Saccharomyces cerevisiae Protein AF-9 homolog (YAF9)

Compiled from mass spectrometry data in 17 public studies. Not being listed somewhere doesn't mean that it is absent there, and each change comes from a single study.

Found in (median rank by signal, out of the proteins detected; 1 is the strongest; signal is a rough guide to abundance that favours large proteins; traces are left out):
cultured cells	rank 2300 of 3900 (13 studies, middle half 2200 to 2700)

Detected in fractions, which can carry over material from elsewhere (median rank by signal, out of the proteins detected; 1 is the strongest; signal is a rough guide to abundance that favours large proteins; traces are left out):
cultured cells, chromatin	rank 1200 of 4600 (1 study)

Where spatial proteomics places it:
nucleus	yeast cells

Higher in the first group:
tunicamycin (4 h) vs untreated, in rpn4 deletion cells, in wild-type Saccharomyces cerevisiae cells grown in SCD medium: 1.6× (n=4)
nitrogen limitation (C/N 30) vs carbon limitation, in Saccharomyces cerevisiae chemostat cultures at dilution rate 0.2 per hour: 1.5× (n=2)
Hsf1 depletion with Msn2/Msn4 deletion vs wild type, at 37 °C for 60 min, in Saccharomyces cerevisiae cells: 2.7× (n=3)

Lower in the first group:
Zeocin vs untreated, in wild-type cells, in chromatin fraction of alpha-factor G1-arrested Saccharomyces cerevisiae cells: 2.8× (n=3)